Neurospora crassa NCU00687 – Pal1-domain-containing protein [Q7SHW7]

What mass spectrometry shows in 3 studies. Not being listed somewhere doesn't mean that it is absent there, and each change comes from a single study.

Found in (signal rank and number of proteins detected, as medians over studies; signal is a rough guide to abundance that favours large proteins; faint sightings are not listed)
  conidia: #1300 of 3600 (1 study)
  cultured cells: #1500 of 3200 (2 studies, 1400 to 1500)
  mycelium: #1700 of 3600 (1 study)